FUCA1 – Tissue alpha-L-fucosidase, Bos taurus

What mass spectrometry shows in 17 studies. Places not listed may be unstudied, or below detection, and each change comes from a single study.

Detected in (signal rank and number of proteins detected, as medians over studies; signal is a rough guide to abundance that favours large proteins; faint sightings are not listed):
  embryo | rank 260 of 1700 (1 study)
  rumen wall | rank 220 of 560 (1 study)
  sperm | rank 570 of 2100 (2 studies, 490 to 650)
  blastocyst | rank 890 of 2300 (1 study)
  granulosa cells | rank 1200 of 4100 (1 study)
  8-12 cell embryo | rank 840 of 1600 (1 study)
  kidney | rank 1700 of 5200 (1 study)
  rumen epithelium | rank 1400 of 3000 (1 study)
  corpus luteum | rank 1200 of 1700 (1 study)
  cumulus cells | rank 1400 of 2100 (1 study)
  anterior pituitary | rank 1900 of 3800 (1 study)
  soft palate epithelial cells (Bos taurus with Foot-and-mouth disease virus) | rank 1600 of 2400 (1 study)
  testis | rank 2600 of 4400 (1 study)
  arcuate nucleus | rank 2500 of 4300 (1 study)
  submandibular gland | rank 2200 of 3100 (1 study)
  myoblasts | rank 2900 of 4800 (1 study)

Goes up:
  corpus luteum of German Fleckvieh dairy cows | estrous cycle day 8-12 vs day 5-7 | 2.3× (n=8)
  primary bovine myoblast lines derived from skeletal muscle and expanded in culture | conventional differentiation medium vs undifferentiated myoblasts in myoblast medium | 1.4× (n=2)

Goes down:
  anterior pituitary gland of 21-week-old Angus heifer calves | high plane of nutrition vs moderate plane of nutrition | 2.5× (n=12)